Proteome of the whole D11 blastomere from 16-cell Xenopus laevis embryos [1-215 of 430]

The left dorsal-animal midline cell (D11) of the 16-cell (stage 5) Xenopus laevis embryo was collected whole, digested without reduction or alkylation, and analysed by capillary electrophoresis–electrospray mass spectrometry with data-independent acquisition. D11 normally gives rise largely to neural and epidermal tissue. At this cleavage stage, frog blastomeres still run on maternal stores, including large amounts of yolk protein packed in yolk platelets.

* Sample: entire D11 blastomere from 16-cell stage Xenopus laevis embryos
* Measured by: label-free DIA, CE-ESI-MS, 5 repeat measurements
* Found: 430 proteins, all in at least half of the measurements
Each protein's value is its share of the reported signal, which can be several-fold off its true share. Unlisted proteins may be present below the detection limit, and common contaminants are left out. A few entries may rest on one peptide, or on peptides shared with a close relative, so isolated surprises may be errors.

Rank,Gene name,Protein id,Protein,Amount (%),Found in
1,XELAEV_18022892mg,A0A1L8GLT4,Uncharacterized protein,24,5/5
2,vtga2.L,A0A1L8GLL5,Uncharacterized protein,23,5/5
3,XELAEV_18022891mg,A0A1L8GLM1,Vitellogenin-A1,9.8,5/5
4,XELAEV_18025047mg,A0A1L8GFH3,Uncharacterized protein,8.1,5/5
5,XELAEV_18036725mg,Q7ZY52,Glyceraldehyde-3-phosphate dehydrogenase,1.2,5/5
6,actb.L,A0A1L8EM44,Uncharacterized protein,1,5/5
7,XELAEV_18021403mg,A0A1L8GV44,Phosphodiesterase,0.89,5/5
8,eef2.1.L,Q7ZXP8,Elongation factor 2,0.61,5/5
9,grhpr.2.L,Q498I1,LOC398508 protein,0.48,5/5
10,tpi1.L,A0A1L8FIG2,Triosephosphate isomerase,0.42,5/5
11,ldhb.S,A0A1L8GQX2,L-lactate dehydrogenase,0.42,5/5
12,rack1.L,Q8AVP6,Gnb2l1-prov protein,0.41,5/5
13,ppia.S,Q8AVP8,Peptidyl-prolyl cis-trans isomerase,0.4,5/5
14,XELAEV_18039573mg,A0A1L8F9K5,SERPIN domain-containing protein,0.38,5/5
15,XELAEV_18035769mg,A0A1L8FGH8,Uncharacterized protein,0.38,5/5
16,mdh1.L,A0A1L8G769,Malate dehydrogenase,0.37,5/5
17,tubb4b.L,A0A1L8F5P2,Tubulin beta chain,0.37,5/5
18,eef1a1o.S,Q7ZXA2,Elongation factor 1-alpha,0.36,5/5
19,PRDX2,G3GBS3,Peroxiredoxin 2,0.36,5/5
20,XELAEV_18018020mg,A0A1L8GZW7,Pyruvate kinase,0.35,5/5
21,LOC397931,Q5U4V6,Tubulin alpha chain,0.35,5/5
22,eno1.L,A0A1L8FLY7,2-phospho-D-glycerate hydro-lyase,0.32,5/5
23,rpl6.L,A0A1L8I1W4,60S ribosomal protein L6,0.32,5/5
24,hpgds.S,A0A1L8HMC5,glutathione transferase,0.29,5/5
25,pa2g4.L,Q6GNV0,MGC80858 protein,0.27,5/5
26,XELAEV_18034625mg,A0A1L8FJ84,Glutathione S-transferase omega,0.27,5/5
27,gapdh.L,Q8AY70,Glyceraldehyde-3-phosphate dehydrogenase,0.27,5/5
28,rps5.L,A0A1L8F8E2,Ribosomal_S7 domain-containing protein,0.26,5/5
29,tpi1.S,A0A1L8FDX2,Triosephosphate isomerase,0.26,5/5
30,sod1.S,A0A1L8H563,Superoxide dismutase,0.24,5/5
31,XELAEV_18000200mg,A0A310U4X8,Glyceraldehyde-3-phosphate dehydrogenase,0.24,5/5
32,hspd1.S,Q6IP60,60 kDa chaperonin,0.24,5/5
33,rps14.S,Q6PI76,Rps14-prov protein,0.23,5/5
34,rpl4.L,A0A1L8H195,Ribos_L4_asso_C domain-containing protein,0.23,5/5
35,rpl30.L,Q6GNF2,60S ribosomal protein L30,0.23,5/5
36,rpls3-b,Q7ZYT3,DNA-(apurinic or apyrimidinic site) lyase,0.22,5/5
37,atp5f1b.L,A0A1L8HHY6,ATP synthase subunit beta,0.22,5/5
38,hsp90ab1,Q6AZV1,Heat shock cognate protein HSP 90-beta,0.21,5/5
39,XELAEV_18023090mg,A0A1L8GM68,40S ribosomal protein S8,0.21,5/5
40,XELAEV_18015505mg,A0A1L8H8P5,60S ribosomal protein L31,0.21,5/5
41,XELAEV_18011128mg,A0A1L8HS35,ATP synthase subunit alpha,0.2,5/5
42,XELAEV_18044306mg,A0A1L8ENM5,60S ribosomal protein L13a,0.2,5/5
43,tubb.L,A0A1L8F8L5,Tubulin beta chain,0.2,5/5
44,XELAEV_18015312mg,A0A1L8H824,Malate dehydrogenase,0.2,5/5
45,gstm1.S,Q7SZ23,Glutathione transferase,0.19,5/5
46,rplp1.L,Q6P699,MGC68562 protein,0.19,5/5
47,XELAEV_18041589mg,A0A1L8F1B9,60S ribosomal protein L7a,0.19,5/5
48,XELAEV_18047438mg,A0A1L8EQ17,ATP synthase membrane subunit f,0.19,5/5
49,mdh2.L,Q6B4U5,Malate dehydrogenase,0.18,5/5
50,rps25.L,Q6DJJ1,40S ribosomal protein S25,0.18,5/5
51,XELAEV_18028014mg,A0A1L8G5E7,40S ribosomal protein S7,0.17,5/5
52,rpl27a.L,Q7SZB2,60S ribosomal protein L27a,0.17,5/5
53,XELAEV_18035926mg,A0A1L8FN04,Ribosomal_L18e/L15P domain-containing protein,0.17,5/5
54,XELAEV_18038443mg,A0A1L8F1W6,60S ribosomal protein L35,0.17,5/5
55,rpsa.L,Q7ZX07,40S ribosomal protein SA,0.17,5/5
56,rpl12.S,Q8AVW0,60S ribosomal protein L12,0.17,5/5
57,XELAEV_18019673mg,A0A1L8H4P1,CSD domain-containing protein,0.16,5/5
58,XELAEV_18037805mg,Q7ZYU4,40S ribosomal protein S9,0.16,5/5
59,rps6.L,Q7ZYU0,40S ribosomal protein S6,0.16,5/5
60,tktl2.L,Q9I8J7,MGC69114 protein,0.16,5/5
61,XELAEV_18022248mg,A0A1L8GJV4,Uncharacterized protein,0.16,5/5
62,fau.L,A0A1L8GCW7,40S ribosomal protein S30,0.16,5/5
63,cndp2.S,Q7T0R7,Cn2-prov protein,0.16,5/5
64,XELAEV_18047771mg,A0A1L8EQX4,40S ribosomal protein S2,0.15,5/5
65,hspa1l.S,Q8AVE2,Hsc70 protein,0.15,5/5
66,atp5f1a.L,Q68EY5,ATP synthase subunit alpha,0.15,5/5
67,serpinb6.L,Q7SYX2,MGC64421 protein,0.15,5/5
68,cfl1.S,A0A1L8GCW3,ADF-H domain-containing protein,0.15,5/5
69,hspe1.L,Q6NUG0,10 kDa chaperonin,0.15,5/5
70,ran.L,A0A1L8HQI1,GTP-binding nuclear protein Ran,0.15,5/5
71,pgk1.L,Q6DD48,Phosphoglycerate kinase,0.14,5/5
72,ckb.L,A0A1L8FA08,Creatine kinase,0.14,5/5
73,pgam1.L,Q6IRQ8,Phosphoglycerate mutase,0.14,5/5
74,XELAEV_18031110mg,A0A1L8FWH1,60S ribosomal protein L14,0.14,5/5
75,eef1a1o.L,A0A1L8HFS9,Elongation factor 1-alpha,0.14,5/5
76,XELAEV_18003481mg,Q6NTT2,40S ribosomal protein S18,0.14,5/5
77,rps13.S,A0A1L8GE65,40S ribosomal protein S13,0.13,5/5
78,cct4.S,Q5XGW4,T-complex protein 1 subunit delta,0.13,5/5
79,rplp0.L,A0A1L8I062,60S acidic ribosomal protein P0,0.13,5/5
80,XELAEV_18011173mg,A0A1L8HSA2,Transitional endoplasmic reticulum ATPase,0.13,5/5
81,cirbp.S,A0A1L8HN75,RRM domain-containing protein,0.13,5/5
82,rps28p9.L,Q66KP7,40S ribosomal protein S28,0.13,5/5
83,XELAEV_18011100mg,Q7ZTL1,Thiolase_N domain-containing protein,0.13,5/5
84,rpl24.L,A0A1L8H8B8,TRASH domain-containing protein,0.13,5/5
85,XELAEV_18011525mg,A0A1L8HCN3,CCT-theta,0.12,5/5
86,XELAEV_18003923mg,A0A1L8EJX0,40S ribosomal protein S12,0.12,5/5
87,rpl38.L,Q66KV2,60S ribosomal protein L38,0.12,5/5
88,mgst3.L,Q5PQ49,LOC495981 protein,0.12,5/5
89,rpl27.L,A0A1L8ETY8,60S ribosomal protein L27,0.11,5/5
90,XELAEV_18026404mg,A0A1L8G6S1,Histone H4,0.11,5/5
91,XELAEV_18011978mg,A0A1L8HDX6,60S acidic ribosomal protein P2,0.11,5/5
92,rps15a.S,A0A1L8EQ61,40S ribosomal protein S15a,0.11,5/5
93,slc25a5.L,Q9I9M9,ADP/ATP translocase,0.11,5/5
94,rab10.L,Q6PAW9,MGC68629 protein,0.11,5/5
95,XELAEV_18011698mg,A0A1L8FGH6,Ribosomal_L23eN domain-containing protein,0.1,5/5
96,lap3.L,A0A1L8HTP1,Cysteinylglycine-S-conjugate dipeptidase,0.1,5/5
97,LOC398139,Q6NTP7,"Aconitate hydratase, mitochondrial",0.1,5/5
98,ywhaq.S,Q7ZXH6,Ywhaq-prov protein,0.1,5/5
99,ddx6.L,A0A310UBP8,RNA helicase,0.1,5/5
100,XELAEV_18037480mg,A0A1L8FG49,2-phospho-D-glycerate hydro-lyase,0.1,5/5
101,XELAEV_18044446mg,A0A1L8EVI2,Uncharacterized protein,0.099,5/5
102,ahcy.L,A0A1L8EMK3,Adenosylhomocysteinase,0.099,5/5
103,rpl17.L,A0A1L8I3J8,60S ribosomal protein L17,0.099,5/5
104,XELAEV_18017507mg,A0A1L8GUI3,60S ribosomal protein L18a,0.098,5/5
105,XELAEV_18016554mg,A0A1L8HBN8,Uncharacterized protein,0.097,5/5
106,rps16,A0A1L8GUP1,Uncharacterized protein,0.097,5/5
107,XELAEV_18046891mg,Q7SZ77,40S ribosomal protein S11,0.096,5/5
108,XELAEV_18042888mg,A0A1L8F4Y5,T-complex protein 1 subunit gamma,0.094,5/5
109,XELAEV_18013403mg,A0A1L8H9Q1,NAC-A/B domain-containing protein,0.094,5/5
110,XELAEV_18038505mg,A0A1L8F2B5,40S ribosomal protein S4,0.093,5/5
111,XELAEV_18044474mg,A0A1L8H9I9,Tubulin alpha chain,0.092,5/5
112,pygl.L,A0A1L8F9Y5,"Alpha-1,4 glucan phosphorylase",0.092,5/5
113,XELAEV_18022201mg,A0A1L8GCQ9,Peroxiredoxin-5,0.091,5/5
114,plin2.S,Q641I6,Perilipin,0.09,5/5
115,calm2.L,A0A1L8G5X8,Uncharacterized protein,0.089,5/5
116,hspe1.S,A0A1L8EPX5,10 kDa chaperonin,0.088,5/5
117,cct7.L,A0A1L8HSP3,T-complex protein 1 subunit eta,0.087,5/5
118,gpi.L,A0A1L8GL32,Glucose-6-phosphate isomerase,0.087,5/5
119,cct6a.L,A0A1L8HG76,T-complex protein 1 subunit zeta,0.085,5/5
120,atic.L,Q3KQ54,AICAR transformylase/inosine monophosphate cyclohydrolase,0.085,5/5
121,XELAEV_18019512mg,A0A1L8H477,2-phospho-D-glycerate hydro-lyase,0.084,4/5
122,XELAEV_18022830mg,A0A1L8GLG8,Aspartate aminotransferase,0.084,5/5
123,cct6a.S,Q6GMA6,MGC81949 protein,0.084,5/5
124,XELAEV_18024368mg,A0A1L8GDJ2,Cathepsin D,0.084,5/5
125,XELAEV_18005217mg,A0A1L8HTS7,60S ribosomal protein L9,0.083,5/5
126,st13.S,Q6DEC8,MGC78939 protein,0.083,5/5
127,rpl11.L,A0A1L8HFU5,60S ribosomal protein L11,0.083,5/5
128,aldoc.L,Q9PSX0,Fructose-bisphosphate aldolase,0.082,5/5
129,aldh2.L,Q6DCT5,MGC80785 protein,0.082,5/5
130,pfn1.L,Q3KQ82,Profilin,0.08,5/5
131,XELAEV_18006241mg,A0A1L8HN67,ATP synthase F1 subunit delta,0.08,5/5
132,rpl13.S,Q6DJN5,60S ribosomal protein L13,0.078,5/5
133,XELAEV_18004373mg,A0A1L8EJP8,40S ribosomal protein S24,0.077,5/5
134,XELAEV_18005622mg,A0A1L8HUR5,Annexin,0.076,5/5
135,kpna7.L,A0A1L8EXD5,Importin subunit alpha,0.075,5/5
136,XELAEV_18033797mg,A0A1L8FTA2,Large ribosomal subunit protein uL30,0.075,5/5
137,XELAEV_18025391mg,A0A1L8GGG0,Ribosomal_L18_c domain-containing protein,0.074,5/5
138,got2.S,A0A1L8GFD3,Aspartate aminotransferase,0.074,5/5
139,got1.S,Q7ZTK9,Aspartate aminotransferase,0.074,5/5
140,XELAEV_18017873mg,A0A1L8GZI9,Tubulin alpha chain,0.073,5/5
141,mdh1.S,A0A1L8G0L3,Malate dehydrogenase,0.073,5/5
142,rpl29.S,Q66KW1,60S ribosomal protein L29,0.072,5/5
143,XELAEV_18018088mg,A0A1L8GT87,40S ribosomal protein S17,0.072,5/5
144,pdia3.S,Q7ZWU3,Protein disulfide-isomerase,0.072,5/5
145,prdx6.S,Q7SYQ4,1-Cys peroxiredoxin,0.072,5/5
146,p4hb.L,Q6DD55,Protein disulfide-isomerase,0.071,5/5
147,acadm.L,Q66J53,"Medium-chain specific acyl-CoA dehydrogenase, mitochondrial",0.071,5/5
148,XELAEV_18031001mg,A0A1L8FW58,3-hydroxyisobutyrate dehydrogenase,0.07,5/5
149,vwa5a.2.L,A0A1L8I343,"von Willebrand factor A domain containing 5A, gene 2 L homeolog isoform X1",0.07,5/5
150,XELAEV_18010175mg,A0A1L8HPG3,HABP4_PAI-RBP1 domain-containing protein,0.069,5/5
151,tuba5.L,A0A1L8HEI6,Tubulin alpha chain,0.067,5/5
152,XELAEV_18041172mg,A0A1L8EZY5,Creatine kinase,0.066,5/5
153,XELAEV_18005061mg,A0A1L8HT50,Fibrinogen C-terminal domain-containing protein,0.066,5/5
154,sod1.L,A0A1L8HCL3,Superoxide dismutase,0.066,5/5
155,txndc5.S,A0A1L8FS49,Thioredoxin domain-containing protein 5,0.066,5/5
156,suclg1.S,A0A1L8HKM0,Succinate--CoA ligase,0.066,5/5
157,abcd1.L,A0A1L8F1M5,ATP-binding cassette sub-family D member 1,0.064,5/5
158,XELAEV_18035433mg,A0A1L8FLJ6,ATP synthase subunit,0.064,5/5
159,rps23.S,Q6AZL9,40S ribosomal protein S23,0.063,5/5
160,aco2.S,Q6DKB9,"Aconitate hydratase, mitochondrial",0.063,5/5
161,phb.L,Q7ZYF7,Prohibitin,0.063,5/5
162,XELAEV_18009640mg,A0A1L8HMU9,Tr-type G domain-containing protein,0.062,5/5
163,XELAEV_18013932mg,A0A1L8HBR9,Ribonucleoside-diphosphate reductase,0.062,5/5
164,psmb5.L,A0A1L8HYU0,Proteasome subunit beta,0.062,5/5
165,XELAEV_18035949mg,A0A1L8FN11,60S ribosomal protein L28,0.061,5/5
166,XELAEV_18016425mg,A0A1L8HB77,NADH dehydrogenase [ubiquinone] 1 subunit C2,0.061,5/5
167,cct2.S,Q8AVB7,CCT-beta,0.06,5/5
168,XELAEV_18025187mg,A0A1L8GFV8,SHNi-TPR domain-containing protein,0.06,5/5
169,ifi30.L,I3PB85,IFN-gamma-inducible-lysosomal thiol reductase,0.059,5/5
170,XELAEV_18020338mg,Q9I893,Proliferating cell nuclear antigen,0.058,5/5
171,XELAEV_18038536mg,A0A1L8F297,Uncharacterized protein,0.058,5/5
172,XELAEV_18044959mg,A0A1L8EWY3,Elongation factor 1-beta,0.057,5/5
173,XELAEV_18035213mg,A0A1L8FKY3,Uncharacterized protein,0.056,5/5
174,pkm.S,A0A1L8GTD6,Pyruvate kinase,0.056,5/5
175,XELAEV_18000429mg,A0A310U2H2,CCT-epsilon,0.056,5/5
176,psma7.L,A0A1L8ELQ5,Proteasome subunit alpha type,0.054,5/5
177,uchl1.L,A0A1L8HTQ5,Ubiquitin carboxyl-terminal hydrolase,0.054,5/5
178,XELAEV_18022995mg,A0A1L8GLW9,EF-hand domain-containing protein,0.053,5/5
179,XELAEV_18004985mg,A0A1L8HT35,Ribose-5-phosphate isomerase,0.053,5/5
180,XELAEV_180315661mg,Q6GPT8,GDP-D-mannose dehydratase,0.052,5/5
181,pgd.L,A0A1L8FFA7,"6-phosphogluconate dehydrogenase, decarboxylating",0.052,5/5
182,XELAEV_18010675mg,A0A1L8HQV0,60S ribosomal protein L6,0.052,5/5
183,XELAEV_18016290mg,A0A1L8HAX7,Uncharacterized protein,0.052,5/5
184,rpl15.S,A0A1L8FRG2,Ribosomal protein L15,0.052,5/5
185,XELAEV_18034304mg,A0A1L8FIB4,Thioredoxin domain-containing protein,0.052,5/5
186,MGC82636,Q6GPT0,Adipocyte-type fatty acid-binding protein,0.051,5/5
187,atp5if1.L,Q6DJL4,ATP synthase F1 subunit epsilon,0.051,5/5
188,XELAEV_18025130mg,A0A1L8GFG5,Phosphoglucomutase-1 isoform X2,0.05,5/5
189,XELAEV_18028947mg,Q7ZXN9,CCT-alpha,0.049,5/5
190,rpl29.L,Q7SZA5,60S ribosomal protein L29,0.049,5/5
191,XELAEV_18032951mg,A2VDA2,EF-hand domain-containing protein,0.049,5/5
192,hspa5.L,A0A1L8F6I3,78 kDa glucose-regulated protein,0.049,5/5
193,prdx1.L,Q6IND2,MGC83501 protein,0.049,5/5
194,eif4a1.L,Q6NU02,RNA helicase,0.048,5/5
195,XELAEV_18041037mg,Q6AZR7,Proteasome subunit alpha type,0.048,5/5
196,rps3a.S,A0A1L8HLR2,40S ribosomal protein S3a,0.047,5/5
197,XELAEV_18044802mg,A0A1L8EWI1,Formimidoyltransferase-cyclodeaminase,0.046,5/5
198,XELAEV_18022141mg,A0A1L8GJK8,Transaldolase,0.045,5/5
199,XELAEV_18014822mg,B7ZPG6,RING-type E3 ubiquitin transferase,0.045,5/5
200,XELAEV_18024169mg,A0A1L8GCZ4,Pyruvate carboxylase,0.045,5/5
201,cap1.L,Q6DE60,Adenylyl cyclase-associated protein,0.044,5/5
202,XELAEV_18011255mg,A0A1L8HBT8,Cystatin domain-containing protein,0.044,4/5
203,XELAEV_18047295mg,A0A1L8EPM7,AICAR transformylase/inosine monophosphate cyclohydrolase,0.044,5/5
204,XELAEV_18017384mg,A0A1L8GY66,HATPase_c domain-containing protein,0.042,5/5
205,XELAEV_18006476mg,A0A1L8G5V1,Ubiquitin carboxyl extension protein 80,0.042,5/5
206,XELAEV_18033916mg,A0A1L8FTM8,14_3_3 domain-containing protein,0.042,5/5
207,hspa9.S,Q7ZX34,75 kDa glucose-regulated protein,0.041,5/5
208,XELAEV_18040826mg,A0A1L8EJM5,40S ribosomal protein S27,0.041,5/5
209,nap1l1.L,A0A1L8GUC2,Nucleosome assembly protein 1-like 1-A isoform X1,0.041,5/5
210,ctsc.S,A0A1L8HAZ7,Cathepsin C,0.04,5/5
211,phb.S,A0A1L8EKW3,Prohibitin,0.04,5/5
212,ppib.S,Q5XGR3,Peptidyl-prolyl cis-trans isomerase,0.039,5/5
213,psma3.L,Q8AVD2,Proteasome subunit alpha type,0.038,5/5
214,phb2.S,Q6DEB3,Prohibitin,0.038,5/5
215,XELAEV_18008331mg,A0A1L8I381,Succinyl-CoA:3-ketoacid-coenzyme A transferase,0.037,5/5

Yolk proteins lead the list: Vitellogenin-A1 and the vitellogenin A2 gene product (vtga2, annotated only as uncharacterized) are among the most intense entries. Below them come glycolytic enzymes such as glyceraldehyde-3-phosphate dehydrogenase, triosephosphate isomerase, enolase and pyruvate kinase, along with translation elongation factors and ribosomal proteins. Many entries in the frog reference proteome carry only uncharacterized or domain-based names.